# Saccharomyces cerevisiae HXK1 (Hexokinase-1)

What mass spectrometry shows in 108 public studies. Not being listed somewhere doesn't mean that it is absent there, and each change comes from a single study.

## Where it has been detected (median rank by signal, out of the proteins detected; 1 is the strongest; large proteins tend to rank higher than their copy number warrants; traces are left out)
- meiotic cells	no. 23 of 2600 (1 study)
- colonies	no. 37 of 2500 (1 study)
- cultured cells	no. 190 of 2800 (93 studies, middle half 76 to 290)
- yeast bread (Triticum aestivum with Saccharomyces cerevisiae)	no. 140 of 1400 (1 study)

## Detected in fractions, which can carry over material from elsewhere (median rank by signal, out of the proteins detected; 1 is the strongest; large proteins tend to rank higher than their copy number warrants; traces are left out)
- cultured cells, vacuoles	no. 51 of 1200 (3 studies, 50 to 53)
- cultured cells, soluble fraction	no. 220 of 2200 (4 studies, 88 to 310)
- cultured cells, nucleus	no. 340 of 3300 (1 study)
- cultured cells, mitochondria	no. 410 of 2700 (4 studies, 320 to 670)
- cultured cells, insoluble fraction	no. 450 of 3000 (2 studies, 440 to 470)
- cultured cells, cytosol	no. 580 of 2600 (1 study)

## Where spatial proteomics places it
- cytosol	yeast cells

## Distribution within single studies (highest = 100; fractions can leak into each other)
- fractions of cultured cells: whole 100, crude membranes 13, carbonate-washed membranes 9, ER membranes, Rtn1 immunoisolation 2
- fractions of cultured cells: cytosol 100, 3,000 g pellet 22, 24,000 g pellet 22, 1,000 g pellet 22, down to 78,000 g pellet 1

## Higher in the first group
- wild-type Saccharomyces cerevisiae cells grown in SCD medium; tunicamycin (4 h) vs untreated: 3.5× (n=4)
- wild-type Saccharomyces cerevisiae cells grown in SCD medium; rpn4 deletion vs wild type, both untreated: 2.4× (n=4)
- wild-type Saccharomyces cerevisiae cells grown in SCD medium; tunicamycin (4 h) vs untreated, in rpn4 deletion cells: 1.5× (n=4)
- Saccharomyces cerevisiae cultures (total lysate); 37 °C for 30 min vs 25 °C: 2.7× (n=3)
- Saccharomyces cerevisiae cultures (total lysate); 42 °C for 30 min vs 25 °C: 2.6× (n=3)
- soluble fraction of Saccharomyces cerevisiae cultures; 37 °C for 30 min vs 25 °C: 3.3× (n=6)
- soluble fraction of Saccharomyces cerevisiae cultures; 42 °C for 30 min vs 25 °C: 2.4× (n=6); this study has 2 more such comparisons
- BY4741 yeast cells; NatA knockout vs wild type, both grown on glycerol: 1.6× (n=3)
- Saccharomyces cerevisiae cells in culture, treated with bortezomib; heat stress 37 °C for 30 min vs 25 °C, both with bortezomib: 5× (n=3)
- Saccharomyces cerevisiae cells in culture, treated with bortezomib; heat stress 42 °C for 30 min vs 25 °C, both with bortezomib: 2.3× (n=3)
- Saccharomyces cerevisiae cells; 42 °C for 60 min vs 25 °C, wild type: 4× (n=3)
- Saccharomyces cerevisiae cells; 37 °C for 60 min vs 25 °C, wild type: 2.9× (n=3)
- Saccharomyces cerevisiae anchor-away strain cells; 42 °C for 30 min vs 25 °C, control strain: 3.1× (n=3)
- Saccharomyces cerevisiae BY4741 yeast cells; spe1 deletion vs wild type, both under 6 h nitrogen starvation: 1.8× (n=4)
- Saccharomyces cerevisiae homogenic eIF4G1-only strain cells grown in SCD medium; H2O2 (0.4 mM, 1 h) vs unstressed, eIF4G1-only strain: 1.5× (n=4)
- Saccharomyces cerevisiae BY4741 cells grown in YPD; 41°C for 4 h vs 25°C, in wild-type: 1.6× (n=3)
- formaldehyde cross-linked total lysate (low-speed clarified) of Saccharomyces cerevisiae cells expressing Myc-tagged Tpk3; heat stress (39 C) vs unstressed: 3.4× (n=3)
- high-speed sedimentation fractions of cross-linked lysate of Saccharomyces cerevisiae cells expressing Myc-tagged Tpk3; heat stress (39 C) vs unstressed, supernatant fraction: 2.5× (n=3)
- Saccharomyces cerevisiae BY4741 cells; 2 h glycerol at 37°C vs glucose, wild type: 4.1× (n=4)
- clarified lysate of Saccharomyces cerevisiae BY4742 cells from log-phase culture; desiccated and rehydrated soluble fraction vs total lysate: 1.7× (n=3)
- Saccharomyces cerevisiae cells; ethanol vs glucose as carbon source, wild type: 5.8× (n=4)
- haploid Saccharomyces cerevisiae cells grown in SCD medium; prior heat shock vs no heat shock, 1 h glucose starvation: 2× (n=4)
- haploid Saccharomyces cerevisiae cells grown in SCD medium; prior heat shock vs no heat shock, 20 h glucose starvation: 1.7× (n=4)
- haploid Saccharomyces cerevisiae cells grown in SCD medium; prior heat shock vs no heat shock, 1 h glucose starvation with antimycin A: 2× (n=4)
- haploid Saccharomyces cerevisiae cells grown in SCD medium; prior heat shock vs no heat shock, 20 h glucose starvation with antimycin A: 2.5× (n=4)

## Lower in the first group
- Saccharomyces cerevisiae P1 strain colonies grown 4 days on GMA medium; whi2 deletion vs wild type: 1.6× (n=3)
- Saccharomyces cerevisiae P1 strain colonies grown 4 days on GMA medium; psr1 psr2 double deletion vs wild type: 2× (n=3)
- Saccharomyces cerevisiae yeast cells in beer fermentation; 24 h vs start of fermentation: 6.7× (n=2)
- Saccharomyces cerevisiae chemostat cultures at dilution rate 0.2 per hour; nitrogen limitation (C/N 30) vs carbon limitation: 1.6× (n=2)
- Saccharomyces cerevisiae chemostat cultures at dilution rate 0.2 per hour; nitrogen limitation (C/N 50) vs carbon limitation: 2.1× (n=2)
- Saccharomyces cerevisiae chemostat cultures at dilution rate 0.2 per hour; nitrogen limitation (C/N 115) vs carbon limitation: 3.7× (n=2)
- Saccharomyces cerevisiae bioethanol strain Ethanol Red grown in anaerobic glucose-limited chemostats; 12 °C vs 30 °C: 1.9× (n=3)
- whole-cell extract of alpha-factor G1-arrested Saccharomyces cerevisiae cells; Zeocin vs untreated, in arp8 deletion cells: 1.4× (n=3)
- ymr1∆ inp53∆ mutant Saccharomyces cerevisiae cells; tryptophan-lacking vs tryptophan-containing medium, both in hydroxyurea: 1.7× (n=3)
- Saccharomyces cerevisiae cells; 37 °C for 60 min vs 25 °C, Hsf1-depleted Msn2/4-deleted cells: 3.9× (n=3)
- Saccharomyces cerevisiae cells; Hsf1 depletion with Msn2/Msn4 deletion vs wild type, at 25 °C: 3.8× (n=3)
- Saccharomyces cerevisiae cells; Hsf1 depletion with Msn2/Msn4 deletion vs wild type, at 37 °C for 60 min: 20× (n=2)
- Saccharomyces cerevisiae cells; Hsf1 depletion with Msn2/Msn4 deletion vs wild type, at 42 °C for 60 min: 12× (n=3); this study has 3 more such comparisons
- sucrose gradient fractions of formaldehyde-crosslinked cytoplasmic extracts from Saccharomyces cerevisiae BY4741 cells; 10 mM 3-AT (15 min) vs untreated, monosome fraction: 2.2× (n=4)
- Saccharomyces cerevisiae cells; 2 h recovery vs YPE growth, wild type: 1.9× (n=3)
- Saccharomyces cerevisiae yeast cells grown in YPD medium; 3D printed PLA matrix in static culture vs static culture without matrix: 1.6× (n=3)
- Saccharomyces cerevisiae yeast cells grown in YPD medium; shaking vs static culture: 45× (n=3)
- haploid Saccharomyces cerevisiae cells grown in SCD medium; antimycin A vs no antimycin A, 20 h glucose starvation: 1.7× (n=4)

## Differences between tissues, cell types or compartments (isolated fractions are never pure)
- high-speed sedimentation fractions of cross-linked lysate of Saccharomyces cerevisiae cells expressing Myc-tagged Tpk3; pellet vs supernatant fraction, unstressed: 13× lower (n=3)
- Saccharomyces cerevisiae cells expressing Elo3 bait grown in SCD complete medium; Elo3-isolated ER membranes vs whole cell lysate: 4.6× lower (n=3)
- Saccharomyces cerevisiae cells expressing Rtn1 bait grown in SCD complete medium; Rtn1-isolated ER membranes vs whole cell lysate: 3.5× lower (n=3)

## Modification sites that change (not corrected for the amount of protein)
- S158 phosphorylation (P04806): Saccharomyces cerevisiae wild-type cells grown in synthetic dextrose complete medium; nitrogen starvation vs exponential growth, wild type: 1.5× higher (n=6)
- S262 phosphorylation (P04806): Saccharomyces cerevisiae cells grown in synthetic dextrose complete medium; rapamycin for 1 h vs untreated, in npr1 deletion cells: 2× higher (n=3)
- S293 phosphorylation (P04806): Saccharomyces cerevisiae cells grown in synthetic dextrose complete medium; rapamycin for 1 h vs untreated, in npr1 deletion cells: 1.6× higher (n=3)
- S293 phosphorylation (P04806): Saccharomyces cerevisiae cells grown in SD medium; 8 days of starvation vs exponential growth, both untreated: quantified only in day 8 untreated (n=3)
- S293 phosphorylation (P04806): Saccharomyces cerevisiae wild-type cells grown in synthetic dextrose complete medium; nitrogen starvation vs exponential growth, wild type: 1.8× higher (n=6)